== Proteome of formalin-fixed paraffin-embedded human stage II–III colon tumours [1-137 of 1926] ==

Tumour sections from patients with stage II–III colon cancer, all treated with adjuvant chemotherapy, were taken from paraffin blocks. Proteins were extracted with SDS and heat-based antigen retrieval, then measured by data-independent acquisition mass spectrometry. The cohort covers all four consensus molecular subtypes of colorectal cancer: immune/microsatellite-unstable, canonical epithelial, metabolic and mesenchymal. This page pools all of them.

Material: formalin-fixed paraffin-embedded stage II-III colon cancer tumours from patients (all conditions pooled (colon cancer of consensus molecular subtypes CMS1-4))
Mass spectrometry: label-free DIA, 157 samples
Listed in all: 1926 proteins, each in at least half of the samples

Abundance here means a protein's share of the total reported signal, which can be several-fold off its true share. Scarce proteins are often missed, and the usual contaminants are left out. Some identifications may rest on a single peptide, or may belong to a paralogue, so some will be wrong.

{"rank": 1, "gene": "H2AC6", "protein": "Histone H2A type 1-C", "amount (%)": 7.5, "detected_in": "157/157"}
{"rank": 2, "gene": "H4C1", "protein": "Histone H4", "amount (%)": 3.7, "detected_in": "157/157"}
{"rank": 3, "gene": "H3C1", "protein": "Histone H3.1", "amount (%)": 3.5, "detected_in": "157/157"}
{"rank": 4, "gene": "VIM", "protein": "Vimentin", "amount (%)": 1.6, "detected_in": "157/157"}
{"rank": 5, "gene": "ALB", "protein": "Albumin", "amount (%)": 1.5, "detected_in": "157/157"}
{"rank": 6, "gene": "FGB", "protein": "Fibrinogen beta chain", "amount (%)": 1.4, "detected_in": "157/157"}
{"rank": 7, "gene": "HNRNPA2B1", "protein": "Heterogeneous nuclear ribonucleoproteins A2/B1", "amount (%)": 1.4, "detected_in": "157/157"}
{"rank": 8, "gene": "HBA1", "protein": "Hemoglobin subunit alpha", "amount (%)": 0.98, "detected_in": "157/157"}
{"rank": 9, "gene": "KRT19", "protein": "Keratin, type I cytoskeletal 19", "amount (%)": 0.97, "detected_in": "157/157"}
{"rank": 10, "gene": "HNRNPC", "protein": "Heterogeneous nuclear ribonucleoproteins C1/C2", "amount (%)": 0.97, "detected_in": "157/157"}
{"rank": 11, "gene": "UBB", "protein": "Polyubiquitin-B", "amount (%)": 0.92, "detected_in": "157/157"}
{"rank": 12, "gene": "HSPB1", "protein": "Heat shock protein beta-1", "amount (%)": 0.86, "detected_in": "157/157"}
{"rank": 13, "gene": "CEACAM5", "protein": "Carcinoembryonic antigen-related cell adhesion molecule 5", "amount (%)": 0.77, "detected_in": "156/157"}
{"rank": 14, "gene": "H1-3", "protein": "Histone H1.3", "amount (%)": 0.72, "detected_in": "157/157"}
{"rank": 15, "gene": "EEF1A1", "protein": "Elongation factor 1-alpha 1", "amount (%)": 0.66, "detected_in": "157/157"}
{"rank": 16, "gene": "HNRNPK", "protein": "Heterogeneous nuclear ribonucleoprotein K", "amount (%)": 0.61, "detected_in": "157/157"}
{"rank": 17, "gene": "FN1", "protein": "Fibronectin", "amount (%)": 0.58, "detected_in": "157/157"}
{"rank": 18, "gene": "MYH9", "protein": "Myosin-9", "amount (%)": 0.57, "detected_in": "157/157"}
{"rank": 19, "gene": "DES", "protein": "Desmin", "amount (%)": 0.53, "detected_in": "157/157"}
{"rank": 20, "gene": "PKM", "protein": "Pyruvate kinase PKM", "amount (%)": 0.52, "detected_in": "157/157"}
{"rank": 21, "gene": "VCL", "protein": "Vinculin", "amount (%)": 0.51, "detected_in": "157/157"}
{"rank": 22, "gene": "ATP5F1A", "protein": "ATP synthase subunit alpha, mitochondrial", "amount (%)": 0.49, "detected_in": "157/157"}
{"rank": 23, "gene": "TPM2", "protein": "Tropomyosin beta chain", "amount (%)": 0.47, "detected_in": "157/157"}
{"rank": 24, "gene": "TAGLN2", "protein": "Transgelin-2", "amount (%)": 0.46, "detected_in": "157/157"}
{"rank": 25, "gene": "AGR3", "protein": "Anterior gradient protein 3", "amount (%)": 0.44, "detected_in": "155/157"}
{"rank": 26, "gene": "GAPDH", "protein": "Glyceraldehyde-3-phosphate dehydrogenase", "amount (%)": 0.44, "detected_in": "157/157"}
{"rank": 27, "gene": "HBB", "protein": "Hemoglobin subunit beta", "amount (%)": 0.42, "detected_in": "157/157"}
{"rank": 28, "gene": "CFL1", "protein": "Cofilin-1", "amount (%)": 0.39, "detected_in": "157/157"}
{"rank": 29, "gene": "H1-4", "protein": "Histone H1.4", "amount (%)": 0.37, "detected_in": "157/157"}
{"rank": 30, "gene": "RPL6", "protein": "60S ribosomal protein L6", "amount (%)": 0.37, "detected_in": "157/157"}
{"rank": 31, "gene": "HSP90B1", "protein": "Endoplasmin", "amount (%)": 0.37, "detected_in": "157/157"}
{"rank": 32, "gene": "KRT18", "protein": "Keratin, type I cytoskeletal 18", "amount (%)": 0.36, "detected_in": "157/157"}
{"rank": 33, "gene": "TUBB4B", "protein": "Tubulin beta-4B chain", "amount (%)": 0.34, "detected_in": "157/157"}
{"rank": 34, "gene": "CTSG", "protein": "Cathepsin G", "amount (%)": 0.34, "detected_in": "157/157"}
{"rank": 35, "gene": "H1-2", "protein": "Histone H1.2", "amount (%)": 0.34, "detected_in": "157/157"}
{"rank": 36, "gene": "FAU", "protein": "40S ribosomal protein S30", "amount (%)": 0.32, "detected_in": "157/157"}
{"rank": 37, "gene": "HNRNPA1", "protein": "Heterogeneous nuclear ribonucleoprotein A1", "amount (%)": 0.32, "detected_in": "157/157"}
{"rank": 38, "gene": "IGHG1", "protein": "Immunoglobulin heavy constant gamma 1", "amount (%)": 0.32, "detected_in": "157/157"}
{"rank": 39, "gene": "HSPE1", "protein": "10 kDa heat shock protein, mitochondrial", "amount (%)": 0.32, "detected_in": "157/157"}
{"rank": 40, "gene": "KHSRP", "protein": "Far upstream element-binding protein 2", "amount (%)": 0.31, "detected_in": "157/157"}
{"rank": 41, "gene": "ANXA5", "protein": "Annexin A5", "amount (%)": 0.31, "detected_in": "157/157"}
{"rank": 42, "gene": "COL6A3", "protein": "Collagen alpha-3(VI) chain", "amount (%)": 0.31, "detected_in": "157/157"}
{"rank": 43, "gene": "SFPQ", "protein": "Splicing factor, proline- and glutamine-rich", "amount (%)": 0.3, "detected_in": "157/157"}
{"rank": 44, "gene": "RPL31", "protein": "60S ribosomal protein L31", "amount (%)": 0.28, "detected_in": "157/157"}
{"rank": 45, "gene": "TUBA1A", "protein": "Tubulin alpha-1A chain", "amount (%)": 0.28, "detected_in": "157/157"}
{"rank": 46, "gene": "LMNA", "protein": "Prelamin-A/C", "amount (%)": 0.26, "detected_in": "157/157"}
{"rank": 47, "gene": "DDAH1", "protein": "N(G),N(G)-dimethylarginine dimethylaminohydrolase 1", "amount (%)": 0.26, "detected_in": "157/157"}
{"rank": 48, "gene": "RPS19", "protein": "40S ribosomal protein S19", "amount (%)": 0.25, "detected_in": "157/157"}
{"rank": 49, "gene": "IGKV3-15", "protein": "Immunoglobulin kappa variable 3-15", "amount (%)": 0.24, "detected_in": "157/157"}
{"rank": 50, "gene": "H1-5", "protein": "Histone H1.5", "amount (%)": 0.24, "detected_in": "157/157"}
{"rank": 51, "gene": "HSP90AB1", "protein": "Heat shock protein HSP 90-beta", "amount (%)": 0.24, "detected_in": "157/157"}
{"rank": 52, "gene": "PTMA", "protein": "Prothymosin alpha", "amount (%)": 0.24, "detected_in": "154/157"}
{"rank": 53, "gene": "KRT8", "protein": "Keratin, type II cytoskeletal 8", "amount (%)": 0.23, "detected_in": "157/157"}
{"rank": 54, "gene": "PFN1", "protein": "Profilin-1", "amount (%)": 0.23, "detected_in": "157/157"}
{"rank": 55, "gene": "YWHAB", "protein": "14-3-3 protein beta/alpha", "amount (%)": 0.23, "detected_in": "157/157"}
{"rank": 56, "gene": "IGHA2", "protein": "Immunoglobulin heavy constant alpha 2", "amount (%)": 0.23, "detected_in": "157/157"}
{"rank": 57, "gene": "CNN1", "protein": "Calponin-1", "amount (%)": 0.23, "detected_in": "157/157"}
{"rank": 58, "gene": "KRT7", "protein": "Keratin, type II cytoskeletal 7", "amount (%)": 0.23, "detected_in": "155/157"}
{"rank": 59, "gene": "RPL7", "protein": "60S ribosomal protein L7", "amount (%)": 0.22, "detected_in": "157/157"}
{"rank": 60, "gene": "FUBP1", "protein": "Far upstream element-binding protein 1", "amount (%)": 0.22, "detected_in": "157/157"}
{"rank": 61, "gene": "RPL8", "protein": "60S ribosomal protein L8", "amount (%)": 0.22, "detected_in": "157/157"}
{"rank": 62, "gene": "COL14A1", "protein": "Collagen alpha-1(XIV) chain", "amount (%)": 0.21, "detected_in": "157/157"}
{"rank": 63, "gene": "RTN4", "protein": "Reticulon-4", "amount (%)": 0.21, "detected_in": "157/157"}
{"rank": 64, "gene": "IGHG3", "protein": "Immunoglobulin heavy constant gamma 3", "amount (%)": 0.21, "detected_in": "157/157"}
{"rank": 65, "gene": "COL6A1", "protein": "Collagen alpha-1(VI) chain", "amount (%)": 0.21, "detected_in": "157/157"}
{"rank": 66, "gene": "PABPN1", "protein": "Polyadenylate-binding protein 2", "amount (%)": 0.2, "detected_in": "157/157"}
{"rank": 67, "gene": "RPS14", "protein": "40S ribosomal protein S14", "amount (%)": 0.2, "detected_in": "157/157"}
{"rank": 68, "gene": "HSPA2", "protein": "Heat shock-related 70 kDa protein 2", "amount (%)": 0.2, "detected_in": "157/157"}
{"rank": 69, "gene": "SRSF3", "protein": "Serine/arginine-rich splicing factor 3", "amount (%)": 0.2, "detected_in": "157/157"}
{"rank": 70, "gene": "ENO1", "protein": "Alpha-enolase", "amount (%)": 0.2, "detected_in": "157/157"}
{"rank": 71, "gene": "MYL6", "protein": "Myosin light polypeptide 6", "amount (%)": 0.19, "detected_in": "157/157"}
{"rank": 72, "gene": "COL6A2", "protein": "Collagen alpha-2(VI) chain", "amount (%)": 0.19, "detected_in": "157/157"}
{"rank": 73, "gene": "EIF4A1", "protein": "Eukaryotic initiation factor 4A-I", "amount (%)": 0.19, "detected_in": "157/157"}
{"rank": 74, "gene": "MPO", "protein": "Myeloperoxidase", "amount (%)": 0.19, "detected_in": "156/157"}
{"rank": 75, "gene": "ARPC5", "protein": "Actin-related protein 2/3 complex subunit 5", "amount (%)": 0.19, "detected_in": "157/157"}
{"rank": 76, "gene": "ERH", "protein": "Enhancer of rudimentary homolog", "amount (%)": 0.19, "detected_in": "157/157"}
{"rank": 77, "gene": "LDHA", "protein": "L-lactate dehydrogenase A chain", "amount (%)": 0.19, "detected_in": "157/157"}
{"rank": 78, "gene": "MH0011_GL0075271", "protein": "", "amount (%)": 0.19, "detected_in": "157/157"}
{"rank": 79, "gene": "IGKV3-20", "protein": "Immunoglobulin kappa variable 3-20", "amount (%)": 0.18, "detected_in": "157/157"}
{"rank": 80, "gene": "H2BC5", "protein": "Histone H2B type 1-D", "amount (%)": 0.18, "detected_in": "157/157"}
{"rank": 81, "gene": "ACTB", "protein": "Actin, cytoplasmic 1", "amount (%)": 0.18, "detected_in": "157/157"}
{"rank": 82, "gene": "LMNB1", "protein": "Lamin-B1", "amount (%)": 0.18, "detected_in": "157/157"}
{"rank": 83, "gene": "FLNA", "protein": "Filamin-A", "amount (%)": 0.17, "detected_in": "157/157"}
{"rank": 84, "gene": "COL1A2", "protein": "Collagen alpha-2(I) chain", "amount (%)": 0.17, "detected_in": "157/157"}
{"rank": 85, "gene": "VTN", "protein": "Vitronectin", "amount (%)": 0.17, "detected_in": "157/157"}
{"rank": 86, "gene": "SRSF2", "protein": "Serine/arginine-rich splicing factor 2", "amount (%)": 0.17, "detected_in": "157/157"}
{"rank": 87, "gene": "COL1A1", "protein": "Collagen alpha-1(I) chain", "amount (%)": 0.17, "detected_in": "157/157"}
{"rank": 88, "gene": "HNRNPM", "protein": "Heterogeneous nuclear ribonucleoprotein M", "amount (%)": 0.17, "detected_in": "157/157"}
{"rank": 89, "gene": "ACTA2", "protein": "Actin, aortic smooth muscle", "amount (%)": 0.16, "detected_in": "155/157"}
{"rank": 90, "gene": "HNRNPU", "protein": "Heterogeneous nuclear ribonucleoprotein U", "amount (%)": 0.16, "detected_in": "157/157"}
{"rank": 91, "gene": "CKB", "protein": "Creatine kinase B-type", "amount (%)": 0.16, "detected_in": "155/157"}
{"rank": 92, "gene": "HSPA5", "protein": "Endoplasmic reticulum chaperone BiP", "amount (%)": 0.16, "detected_in": "157/157"}
{"rank": 93, "gene": "COL12A1", "protein": "Collagen alpha-1(XII) chain", "amount (%)": 0.16, "detected_in": "157/157"}
{"rank": 94, "gene": "RPL13", "protein": "60S ribosomal protein L13", "amount (%)": 0.16, "detected_in": "157/157"}
{"rank": 95, "gene": "RPL29", "protein": "60S ribosomal protein L29", "amount (%)": 0.16, "detected_in": "157/157"}
{"rank": 96, "gene": "PLEC", "protein": "Plectin", "amount (%)": 0.16, "detected_in": "157/157"}
{"rank": 97, "gene": "EEF1D", "protein": "Elongation factor 1-delta", "amount (%)": 0.15, "detected_in": "157/157"}
{"rank": 98, "gene": "CSRP1", "protein": "Cysteine and glycine-rich protein 1", "amount (%)": 0.15, "detected_in": "157/157"}
{"rank": 99, "gene": "RPL27A", "protein": "60S ribosomal protein L27a", "amount (%)": 0.15, "detected_in": "157/157"}
{"rank": 100, "gene": "CEACAM6", "protein": "Carcinoembryonic antigen-related cell adhesion molecule 6", "amount (%)": 0.15, "detected_in": "157/157"}
{"rank": 101, "gene": "TNC", "protein": "Tenascin", "amount (%)": 0.15, "detected_in": "157/157"}
{"rank": 102, "gene": "IGKV3D-11", "protein": "Immunoglobulin kappa variable 3D-11", "amount (%)": 0.15, "detected_in": "156/157"}
{"rank": 103, "gene": "COL4A2", "protein": "Collagen alpha-2(IV) chain", "amount (%)": 0.15, "detected_in": "157/157"}
{"rank": 104, "gene": "IGHA1", "protein": "Immunoglobulin heavy constant alpha 1", "amount (%)": 0.15, "detected_in": "157/157"}
{"rank": 105, "gene": "GSN", "protein": "Gelsolin", "amount (%)": 0.15, "detected_in": "157/157"}
{"rank": 106, "gene": "RPL35A", "protein": "60S ribosomal protein L35a", "amount (%)": 0.15, "detected_in": "157/157"}
{"rank": 107, "gene": "GANAB", "protein": "Neutral alpha-glucosidase AB", "amount (%)": 0.14, "detected_in": "157/157"}
{"rank": 108, "gene": "FABP5", "protein": "Fatty acid-binding protein 5", "amount (%)": 0.14, "detected_in": "156/157"}
{"rank": 109, "gene": "KRT20", "protein": "Keratin, type I cytoskeletal 20", "amount (%)": 0.14, "detected_in": "154/157"}
{"rank": 110, "gene": "H2AC7", "protein": "Histone H2A type 1-D", "amount (%)": 0.14, "detected_in": "157/157"}
{"rank": 111, "gene": "ACTN1", "protein": "Alpha-actinin-1", "amount (%)": 0.13, "detected_in": "157/157"}
{"rank": 112, "gene": "PDIA3", "protein": "Protein disulfide-isomerase A3", "amount (%)": 0.13, "detected_in": "157/157"}
{"rank": 113, "gene": "RPS28", "protein": "40S ribosomal protein S28", "amount (%)": 0.13, "detected_in": "157/157"}
{"rank": 114, "gene": "LASP1", "protein": "LIM and SH3 domain protein 1", "amount (%)": 0.13, "detected_in": "157/157"}
{"rank": 115, "gene": "APOA1", "protein": "Apolipoprotein A-I", "amount (%)": 0.13, "detected_in": "157/157"}
{"rank": 116, "gene": "H2BC11", "protein": "Histone H2B type 1-J", "amount (%)": 0.13, "detected_in": "157/157"}
{"rank": 117, "gene": "LUM", "protein": "Lumican", "amount (%)": 0.13, "detected_in": "157/157"}
{"rank": 118, "gene": "ELAVL1", "protein": "ELAV-like protein 1", "amount (%)": 0.13, "detected_in": "157/157"}
{"rank": 119, "gene": "PRELP", "protein": "Prolargin", "amount (%)": 0.13, "detected_in": "156/157"}
{"rank": 120, "gene": "PDIA6", "protein": "Protein disulfide-isomerase A6", "amount (%)": 0.13, "detected_in": "157/157"}
{"rank": 121, "gene": "HNRNPA3", "protein": "Heterogeneous nuclear ribonucleoprotein A3", "amount (%)": 0.13, "detected_in": "157/157"}
{"rank": 122, "gene": "RPSA", "protein": "40S ribosomal protein SA", "amount (%)": 0.13, "detected_in": "157/157"}
{"rank": 123, "gene": "RPL22", "protein": "60S ribosomal protein L22", "amount (%)": 0.13, "detected_in": "157/157"}
{"rank": 124, "gene": "PPIA", "protein": "Peptidyl-prolyl cis-trans isomerase A", "amount (%)": 0.13, "detected_in": "157/157"}
{"rank": 125, "gene": "TMSB4X", "protein": "Thymosin beta-4", "amount (%)": 0.13, "detected_in": "157/157"}
{"rank": 126, "gene": "RPL3", "protein": "60S ribosomal protein L3", "amount (%)": 0.13, "detected_in": "157/157"}
{"rank": 127, "gene": "DPYSL3", "protein": "Dihydropyrimidinase-related protein 3", "amount (%)": 0.13, "detected_in": "157/157"}
{"rank": 128, "gene": "FGA", "protein": "Fibrinogen alpha chain", "amount (%)": 0.13, "detected_in": "157/157"}
{"rank": 129, "gene": "GPI", "protein": "Glucose-6-phosphate isomerase", "amount (%)": 0.13, "detected_in": "157/157"}
{"rank": 130, "gene": "H3-2", "protein": "Histone HIST2H3PS2", "amount (%)": 0.13, "detected_in": "155/157"}
{"rank": 131, "gene": "UQCRFS1P1", "protein": "Putative cytochrome b-c1 complex subunit Rieske-like protein 1", "amount (%)": 0.12, "detected_in": "156/157"}
{"rank": 132, "gene": "FGG", "protein": "Fibrinogen gamma chain", "amount (%)": 0.12, "detected_in": "157/157"}
{"rank": 133, "gene": "TPM4", "protein": "Tropomyosin alpha-4 chain", "amount (%)": 0.12, "detected_in": "157/157"}
{"rank": 134, "gene": "MYL6B", "protein": "Myosin light chain 6B", "amount (%)": 0.12, "detected_in": "157/157"}
{"rank": 135, "gene": "H1-0", "protein": "Histone H1.0", "amount (%)": 0.12, "detected_in": "157/157"}
{"rank": 136, "gene": "CPPED1", "protein": "Serine/threonine-protein phosphatase CPPED1", "amount (%)": 0.12, "detected_in": "157/157"}
{"rank": 137, "gene": "RPS16", "protein": "40S ribosomal protein S16", "amount (%)": 0.12, "detected_in": "157/157"}

Core histones lead the list, as is common for whole-tissue extracts of cellular tumours. The blood proteins albumin, fibrinogen and haemoglobin reflect blood within the tissue. Epithelial tumour markers (KRT19, KRT18, CEACAM5, AGR3) sit alongside stromal and smooth-muscle proteins such as vimentin, fibronectin, desmin and tropomyosin beta.